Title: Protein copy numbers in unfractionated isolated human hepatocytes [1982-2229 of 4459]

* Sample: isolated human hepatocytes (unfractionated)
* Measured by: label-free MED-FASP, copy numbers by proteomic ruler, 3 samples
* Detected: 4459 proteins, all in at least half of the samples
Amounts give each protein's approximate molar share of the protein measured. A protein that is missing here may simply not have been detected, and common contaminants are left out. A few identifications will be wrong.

Geranylgeranyl transferase type-2 subunit alpha (RABGGTA) [Q92696]: 24 ppm; DnaJ homolog subfamily B member 9 (DNAJB9) [Q9UBS3]: 24 ppm, detected in 2 of 3; Cell adhesion molecule CEACAM1 (CEACAM1) [P13688]: 24 ppm; Thymidylate kinase (DTYMK) [P23919]: 24 ppm; Growth arrest-specific protein 2 (GAS2) [O43903]: 24 ppm; Protein HGH1 homolog (HGH1) [Q9BTY7]: 24 ppm; Delta(14)-sterol reductase LBR (LBR) [Q14739]: 24 ppm; Guanine nucleotide-binding protein G(I)/G(S)/G(T) subunit beta-1 (GNB1) [P62873]: 24 ppm; N-terminal kinase-like protein (SCYL1) [Q96KG9]: 24 ppm; NADPH-dependent 3-demethoxyubiquinone 3-hydroxylase, mitochondrial (COQ7) [Q99807]: 24 ppm.
Histone H1.5 (H1-5) [P16401]: 24 ppm; Metal cation symporter ZIP14 (SLC39A14) [Q15043]: 24 ppm; Ubiquitin recognition factor in ER-associated degradation protein 1 (UFD1) [Q92890]: 24 ppm; V-type proton ATPase subunit F (ATP6V1F) [Q16864]: 23 ppm; High mobility group protein HMG-I/HMG-Y (HMGA1) [P17096]: 23 ppm; Adenylosuccinate synthetase isozyme 1 (ADSS1) [Q8N142]: 23 ppm; Peroxisomal acyl-coenzyme A oxidase 3 (ACOX3) [O15254]: 23 ppm; Ras-related protein Rab-32 (RAB32) [Q13637]: 23 ppm; Plastin-1 (PLS1) [Q14651]: 23 ppm; Proteasome inhibitor PI31 subunit (PSMF1) [Q92530]: 23 ppm.
Chromobox protein homolog 3 (CBX3) [Q13185]: 23 ppm; Aspartate--tRNA ligase, mitochondrial (DARS2) [Q6PI48]: 23 ppm; Sulfotransferase 1A4 (SULT1A4/SULT1A3) [P0DMN0]: 23 ppm; Ribosomal L1 domain-containing protein 1 (RSL1D1) [O76021]: 23 ppm; Cytochrome P450 2C18 (CYP2C18) [P33260]: 23 ppm; Acyl-CoA:lysophosphatidylglycerol acyltransferase 1 (LPGAT1) [Q92604]: 23 ppm; Methionine--tRNA ligase, cytoplasmic (MARS1) [P56192]: 23 ppm; Protein PET100 homolog, mitochondrial (PET100) [P0DJ07]: 23 ppm; Syndecan-1 (SDC1) [P18827]: 23 ppm; Alternative protein MKKS (MKKS) [Q9HB66]: 23 ppm.
2-amino-3-carboxymuconate-6-semialdehyde decarboxylase (ACMSD) [Q8TDX5]: 23 ppm; Nuclear autoantigenic sperm protein (NASP) [P49321]: 23 ppm; Tropomyosin alpha-4 chain (TPM4) [P67936]: 23 ppm, detected in 2 of 3; Iron-sulfur cluster transfer protein NUBPL (NUBPL) [Q8TB37]: 23 ppm; NADH dehydrogenase [ubiquinone] flavoprotein 3, mitochondrial (NDUFV3) [P56181]: 23 ppm; ATP synthase mitochondrial F1 complex assembly factor 1 (ATPAF1) [Q5TC12]: 23 ppm; Acyl-coenzyme A thioesterase MBLAC2 (MBLAC2) [Q68D91]: 23 ppm; Large ribosomal subunit protein mL43 (MRPL43) [Q8N983]: 23 ppm; Cation-dependent mannose-6-phosphate receptor (M6PR) [P20645]: 23 ppm; Solute carrier family 22 member 7 (SLC22A7) [Q9Y694]: 23 ppm.
Espin (ESPN) [B1AK53]: 23 ppm; S-adenosylhomocysteine hydrolase-like protein 1 (AHCYL1) [O43865]: 23 ppm; Probable thioesterase PNKD (PNKD) [Q8N490]: 23 ppm; Cold shock domain-containing protein E1 (CSDE1) [O75534]: 23 ppm; Vitamin K epoxide reductase complex subunit 1 (VKORC1) [Q9BQB6]: 23 ppm; Synaptophysin-like protein 1 (SYPL1) [Q16563]: 23 ppm; Large ribosomal subunit protein bL17m (MRPL17) [Q9NRX2]: 23 ppm; L-fucose dehydrogenase (HSD17B14) [Q9BPX1]: 23 ppm; CLIP-associating protein 1 (CLASP1) [Q7Z460]: 22 ppm; Small ribosomal subunit protein bS16m (MRPS16) [Q9Y3D3]: 22 ppm.
Prefoldin subunit 4 (PFDN4) [Q9NQP4]: 22 ppm; Pterin-4-alpha-carbinolamine dehydratase 2 (PCBD2) [Q9H0N5]: 22 ppm; Telomerase RNA component interacting RNase (TRIR) [Q9BQ61]: 22 ppm; H/ACA ribonucleoprotein complex subunit DKC1 (DKC1) [O60832]: 22 ppm; Unconventional myosin-Ic (MYO1C) [O00159]: 22 ppm; Oligoribonuclease, mitochondrial (REXO2) [Q9Y3B8]: 22 ppm; BRO1 domain-containing protein BROX (BROX) [Q5VW32]: 22 ppm; HCLS1-associated protein X-1 (HAX1) [O00165]: 22 ppm; Enoyl-[acyl-carrier-protein] reductase, mitochondrial (MECR) [Q9BV79]: 22 ppm; Cysteine dioxygenase type 1 (CDO1) [Q16878]: 22 ppm.
Inosine triphosphate pyrophosphatase (ITPA) [Q9BY32]: 22 ppm; Nucleoside diphosphate kinase 6 (NME6) [O75414]: 22 ppm; Calcium-binding protein 39 (CAB39) [Q9Y376]: 22 ppm; Peroxisomal membrane protein 4 (PXMP4) [Q9Y6I8]: 22 ppm; Nucleosome assembly protein 1-like 4 (NAP1L4) [Q99733]: 22 ppm; Golgi SNAP receptor complex member 2 (GOSR2) [O14653]: 22 ppm; PHD finger-like domain-containing protein 5A (PHF5A) [Q7RTV0]: 22 ppm; Death domain-containing protein CRADD (CRADD) [P78560]: 22 ppm; Peroxisomal membrane protein 11A (PEX11A) [O75192]: 22 ppm; Inter-alpha-trypsin inhibitor heavy chain H1 (ITIH1) [P19827]: 22 ppm.
26S proteasome non-ATPase regulatory subunit 9 (PSMD9) [O00233]: 22 ppm; DNA topoisomerase 2-beta (TOP2B) [Q02880]: 22 ppm; Serine/threonine-protein phosphatase PP1-beta catalytic subunit (PPP1CB) [P62140]: 22 ppm; Lipid transferase CIDEB (CIDEB) [Q9UHD4]: 22 ppm; Alkylglycerol monooxygenase (AGMO) [Q6ZNB7]: 22 ppm; NADH dehydrogenase [ubiquinone] 1 alpha subcomplex subunit 11 (NDUFA11) [Q86Y39]: 22 ppm; Translation initiation factor eIF2B subunit delta (EIF2B4) [Q9UI10]: 22 ppm; Translin-associated protein X (TSNAX) [Q99598]: 22 ppm; Protein deacetylase HDAC6 (HDAC6) [Q9UBN7]: 22 ppm; Pyruvate kinase PKM (PKM) [P14618]: 22 ppm.
BolA-like protein 2 (BOLA2) [Q9H3K6]: 22 ppm; COP9 signalosome complex subunit 3 (COPS3) [Q9UNS2]: 22 ppm; DNA-directed RNA polymerases I, II, and III subunit RPABC3 (POLR2H) [P52434]: 22 ppm; Dynamin-1-like protein (DNM1L) [O00429]: 22 ppm; Calpain-2 catalytic subunit (CAPN2) [P17655]: 22 ppm; Peroxynitrite isomerase THAP4 (THAP4) [Q8WY91]: 22 ppm; Serine--tRNA ligase, mitochondrial (SARS2) [Q9NP81]: 22 ppm; NIF3-like protein 1 (NIF3L1) [Q9GZT8]: 22 ppm; COMM domain-containing protein 9 (COMMD9) [Q9P000]: 22 ppm; Ras GTPase-activating protein-binding protein 2 (G3BP2) [Q9UN86]: 21 ppm.
Probable ATP-dependent RNA helicase DDX6 (DDX6) [P26196]: 21 ppm; Monocarboxylate transporter 8 (SLC16A2) [P36021]: 21 ppm; Solute carrier family 25 member 16 (SLC25A16) [P16260]: 21 ppm; Collagen alpha-2(VI) chain (COL6A2) [P12110]: 21 ppm; Serrate RNA effector molecule homolog (SRRT) [Q9BXP5]: 21 ppm; ADP-ribosylation factor-like protein 8B (ARL8B) [Q9NVJ2]: 21 ppm; Synapse-associated protein 1 (SYAP1) [Q96A49]: 21 ppm; RNA-binding protein FUS (FUS) [P35637]: 21 ppm; AMP deaminase 2 (AMPD2) [Q01433]: 21 ppm; Monoacylglycerol lipase ABHD6 (ABHD6) [Q9BV23]: 21 ppm.
Cytidine deaminase (CDA) [P32320]: 21 ppm; Fatty-acid amide hydrolase 1 (FAAH) [O00519]: 21 ppm; Molybdopterin synthase catalytic subunit (MOCS2) [O96007]: 21 ppm; Atypical kinase COQ8A, mitochondrial (COQ8A) [Q8NI60]: 21 ppm; Sialate O-acetylesterase (SIAE) [Q9HAT2]: 21 ppm; Far upstream element-binding protein 3 (FUBP3) [Q96I24]: 21 ppm; Charged multivesicular body protein 6 (CHMP6) [Q96FZ7]: 21 ppm; Poly(U)-binding-splicing factor PUF60 (PUF60) [Q9UHX1]: 21 ppm; FUN14 domain-containing protein 2 (FUNDC2) [Q9BWH2]: 21 ppm; TP53-regulated inhibitor of apoptosis 1 (TRIAP1) [O43715]: 21 ppm.
FAD-linked sulfhydryl oxidase ALR (GFER) [P55789]: 21 ppm; Ceramide synthase 4 (CERS4) [Q9HA82]: 21 ppm; Phosphatidylserine lipase ABHD16A (ABHD16A) [O95870]: 21 ppm; Glutathione S-transferase LANCL1 (LANCL1) [O43813]: 21 ppm; Acidic leucine-rich nuclear phosphoprotein 32 family member E (ANP32E) [Q9BTT0]: 21 ppm; CD99 antigen (CD99) [P14209]: 21 ppm; Retinol dehydrogenase 5 (RDH5) [Q92781]: 21 ppm; Splicing factor 3B subunit 5 (SF3B5) [Q9BWJ5]: 21 ppm; Pirin (PIR) [O00625]: 21 ppm; Large ribosomal subunit protein mL49 (MRPL49) [Q13405]: 21 ppm.
Apoptosis inhibitor 5 (API5) [Q9BZZ5]: 21 ppm; Torsin-1A-interacting protein 1 (TOR1AIP1) [Q5JTV8]: 21 ppm; Platelet-activating factor acetylhydrolase 2, cytoplasmic (PAFAH2) [Q99487]: 21 ppm; Shootin-1 (SHTN1) [A0MZ66]: 21 ppm; Importin subunit alpha-5 (KPNA1) [P52294]: 21 ppm; Iron-sulfur cluster co-chaperone protein HscB (HSCB) [Q8IWL3]: 20 ppm; Ras-related protein Rap-1A (RAP1A) [P62834]: 20 ppm; Ethanolaminephosphotransferase 1 (SELENOI) [Q9C0D9]: 20 ppm; Transmembrane 9 superfamily member 2 (TM9SF2) [Q99805]: 20 ppm; Coiled-coil domain-containing protein 25 (CCDC25) [Q86WR0]: 20 ppm.
Cysteine-rich protein 2 (CRIP2) [P52943]: 20 ppm; Fibronectin (FN1) [P02751]: 20 ppm; Protein transport protein Sec16B (SEC16B) [Q96JE7]: 20 ppm; NudC domain-containing protein 2 (NUDCD2) [Q8WVJ2]: 20 ppm; D-2-hydroxyglutarate dehydrogenase, mitochondrial (D2HGDH) [Q8N465]: 20 ppm; Large ribosomal subunit protein uL23m (MRPL23) [Q16540]: 20 ppm; Translation initiation factor eIF2B subunit beta (EIF2B2) [P49770]: 20 ppm; Methyltransferase-like 26 (METTL26) [Q96S19]: 20 ppm; Tubulin beta-8 chain (TUBB8/TUBB8B) [Q3ZCM7]: 20 ppm; Protein transport protein Sec24A (SEC24A) [O95486]: 20 ppm.
COP9 signalosome complex subunit 6 (COPS6) [Q7L5N1]: 20 ppm; Lipolysis-stimulated lipoprotein receptor (LSR) [Q86X29]: 20 ppm; Translation initiation factor eIF2B subunit alpha (EIF2B1) [Q14232]: 20 ppm; Dynamin-2 (DNM2) [P50570]: 20 ppm; Alpha-N-acetylgalactosaminidase (NAGA) [P17050]: 20 ppm; All-trans-retinol dehydrogenase [NAD(+)] ADH7 (ADH7) [P40394]: 20 ppm; UBX domain-containing protein 1 (UBXN1) [Q04323]: 20 ppm; Serine/threonine-protein kinase OSR1 (OXSR1) [O95747]: 20 ppm; Arginine and glutamate-rich protein 1 (ARGLU1) [Q9NWB6]: 20 ppm; B-cell receptor-associated protein 29 (BCAP29) [Q9UHQ4]: 20 ppm.
Echinoderm microtubule-associated protein-like 2 (EML2) [O95834]: 20 ppm; Endoplasmic reticulum-Golgi intermediate compartment protein 3 (ERGIC3) [Q9Y282]: 20 ppm; Regulator of chromosome condensation (RCC1) [P18754]: 20 ppm; Thyroid hormone receptor-associated protein 3 (THRAP3) [Q9Y2W1]: 20 ppm; Ubiquitin-like modifier-activating enzyme 5 (UBA5) [Q9GZZ9]: 20 ppm; Succinyl-CoA:glutarate CoA-transferase (SUGCT) [Q9HAC7]: 19 ppm; Golgi pH regulator A (GPR89A/GPR89B) [B7ZAQ6]: 19 ppm; Zinc finger CCCH domain-containing protein 15 (ZC3H15) [Q8WU90]: 19 ppm; Large ribosomal subunit protein mL39 (MRPL39) [Q9NYK5]: 19 ppm; RNA-binding protein 10 (RBM10) [P98175]: 19 ppm.
Alkyldihydroxyacetonephosphate synthase, peroxisomal (AGPS) [O00116]: 19 ppm; Leucine-rich repeat flightless-interacting protein 2 (LRRFIP2) [Q9Y608]: 19 ppm; Mitochondrial enolase superfamily member 1 (ENOSF1) [Q7L5Y1]: 19 ppm; Thymidine kinase 2, mitochondrial (TK2) [O00142]: 19 ppm; Nondiscriminating glutamyl-tRNA synthetase EARS2, mitochondrial (EARS2) [Q5JPH6]: 19 ppm; Methylsterol monooxygenase 1 (MSMO1) [Q15800]: 19 ppm; Iron-sulfur clusters transporter ABCB7, mitochondrial (ABCB7) [O75027]: 19 ppm; Splicing factor 1 (SF1) [Q15637]: 19 ppm; Tyrosine--tRNA ligase, mitochondrial (YARS2) [Q9Y2Z4]: 19 ppm; Eukaryotic peptide chain release factor GTP-binding subunit ERF3A (GSPT1) [P15170]: 19 ppm.
Mitochondrial coenzyme A diphosphatase NUDT8 (NUDT8) [Q8WV74]: 19 ppm; Inter-alpha-trypsin inhibitor heavy chain H4 (ITIH4) [Q14624]: 19 ppm; Large proline-rich protein BAG6 (BAG6) [P46379]: 19 ppm; Cytochrome P450 4F12 (CYP4F12) [Q9HCS2]: 19 ppm; Ribosomal protein uL3-like (RPL3L) [Q92901]: 19 ppm; Activator of 90 kDa heat shock protein ATPase homolog 1 (AHSA1) [O95433]: 19 ppm; Ubiquinone biosynthesis O-methyltransferase, mitochondrial (COQ3) [Q9NZJ6]: 19 ppm; Protein OS-9 (OS9) [Q13438]: 19 ppm; WW domain-binding protein 2 (WBP2) [Q969T9]: 19 ppm; Transmembrane reductase CYB561D2 (CYB561D2) [O14569]: 19 ppm.
Mitochondrial import inner membrane translocase subunit Tim10 (TIMM10) [P62072]: 19 ppm; Tyrosine aminotransferase (TAT) [P17735]: 19 ppm; Cullin-3 (CUL3) [Q13618]: 19 ppm; COX assembly mitochondrial protein homolog (CMC1) [Q7Z7K0]: 19 ppm; NADH-ubiquinone oxidoreductase chain 4 (MT-ND4) [P03905]: 19 ppm; Transmembrane 9 superfamily member 3 (TM9SF3) [Q9HD45]: 19 ppm; ADP-ribosylhydrolase ARH3 (ADPRS) [Q9NX46]: 19 ppm; Large ribosomal subunit protein uL11m (MRPL11) [Q9Y3B7]: 19 ppm; E3 ubiquitin-protein ligase MARCHF5 (MARCHF5) [Q9NX47]: 19 ppm; NADH dehydrogenase [ubiquinone] 1 alpha subcomplex assembly factor 3 (NDUFAF3) [Q9BU61]: 19 ppm.
Junctional adhesion molecule A (F11R) [Q9Y624]: 19 ppm; Mitochondrial import receptor subunit TOM20 homolog (TOMM20) [Q15388]: 19 ppm; Coagulation factor VII (F7) [P08709]: 19 ppm; 26S proteasome non-ATPase regulatory subunit 10 (PSMD10) [O75832]: 19 ppm; Cadherin-1 (CDH1) [P12830]: 18 ppm; TBC1 domain family member 24 (TBC1D24) [Q9ULP9]: 18 ppm; Heparin cofactor 2 (SERPIND1) [P05546]: 18 ppm; Dipeptidyl peptidase 4 (DPP4) [P27487]: 18 ppm; EKC/KEOPS complex subunit GON7 (GON7) [Q9BXV9]: 18 ppm; Retinol dehydrogenase 13 (RDH13) [Q8NBN7]: 18 ppm.
SH3 domain-binding glutamic acid-rich-like protein 2 (SH3BGRL2) [Q9UJC5]: 18 ppm; Suppressor of SWI4 1 homolog (PPAN) [Q9NQ55]: 18 ppm; Cingulin-like protein 1 (CGNL1) [Q0VF96]: 18 ppm; Dynein light chain Tctex-type 1 (DYNLT1) [P63172]: 18 ppm; Protein odr-4 homolog (ODR4) [Q5SWX8]: 18 ppm; Deoxycytidylate deaminase (DCTD) [P32321]: 18 ppm; Glutathione hydrolase 1 proenzyme (GGT1) [P19440]: 18 ppm; CAAX prenyl protease 1 homolog (ZMPSTE24) [O75844]: 18 ppm; Perilipin-4 (PLIN4) [Q96Q06]: 18 ppm; U2 small nuclear ribonucleoprotein B'' (SNRPB2) [P08579]: 18 ppm.
PEST proteolytic signal-containing nuclear protein (PCNP) [Q8WW12]: 18 ppm; Small ribosomal subunit protein bS6m (MRPS6) [P82932]: 18 ppm; Transmembrane protein 70, mitochondrial (TMEM70) [Q9BUB7]: 18 ppm; Rho-related GTP-binding protein RhoG (RHOG) [P84095]: 18 ppm; Selenide, water dikinase 1 (SEPHS1) [P49903]: 18 ppm; Large ribosomal subunit protein uL29m (MRPL47) [Q9HD33]: 18 ppm; m7GpppX diphosphatase (DCPS) [Q96C86]: 18 ppm; tRNA N6-adenosine threonylcarbamoyltransferase (OSGEP) [Q9NPF4]: 18 ppm; Transcription elongation factor A protein 1 (TCEA1) [P23193]: 18 ppm; Splicing factor 3A subunit 1 (SF3A1) [Q15459]: 18 ppm.
ATP-binding cassette sub-family C member 2 (ABCC2) [Q92887]: 18 ppm; PALM2-AKAP2 fusion protein (PALM2AKAP2) [Q9Y2D5]: 18 ppm; Coatomer subunit zeta-2 (COPZ2) [Q9P299]: 18 ppm; TNF receptor-associated factor 4 (TRAF4) [Q9BUZ4]: 18 ppm; UDP-N-acetylglucosamine--dolichyl-phosphate N-acetylglucosaminephosphotransferase (DPAGT1) [Q9H3H5]: 18 ppm; Mitochondrial import inner membrane translocase subunit Tim23 (TIMM23/TIMM23B) [O14925]: 18 ppm; Nucleolar complex protein 3 homolog (NOC3L) [Q8WTT2]: 18 ppm; Vacuolar protein-sorting-associated protein 36 (VPS36) [Q86VN1]: 18 ppm; U6 snRNA-associated Sm-like protein LSm1 (LSM1) [O15116]: 18 ppm; Cell cycle and apoptosis regulator protein 2 (CCAR2) [Q8N163]: 18 ppm.
Large ribosomal subunit protein uL14m (MRPL14) [Q6P1L8]: 18 ppm; Golgi SNAP receptor complex member 1 (GOSR1) [O95249]: 18 ppm; Mitochondrial potassium channel ATP-binding subunit (ABCB8) [Q9NUT2]: 18 ppm; Golgi resident protein GCP60 (ACBD3) [Q9H3P7]: 18 ppm; Protein DDI1 homolog 2 (DDI2) [Q5TDH0]: 18 ppm; Selenocysteine-specific elongation factor (EEFSEC) [P57772]: 18 ppm; Small ribosomal subunit protein uS7m (MRPS7) [Q9Y2R9]: 18 ppm; RNA-binding protein 39 (RBM39) [Q14498]: 18 ppm; Glycogen [starch] synthase, muscle (GYS1) [P13807]: 18 ppm; Tubulin-folding cofactor B (TBCB) [Q99426]: 17 ppm.
Tubulin alpha-8 chain (TUBA8) [Q9NY65]: 17 ppm; Cartilage-associated protein (CRTAP) [O75718]: 17 ppm; ATP-binding cassette sub-family B member 10, mitochondrial (ABCB10) [Q9NRK6]: 17 ppm; Eosinophil cationic protein (RNASE3) [P12724]: 17 ppm; Nucleolar protein 3 (NOL3) [O60936]: 17 ppm; Luc7-like protein 3 (LUC7L3) [O95232]: 17 ppm; Plastin-2 (LCP1) [P13796]: 17 ppm; Tumor necrosis factor receptor type 1-associated DEATH domain protein (TRADD) [Q15628]: 17 ppm.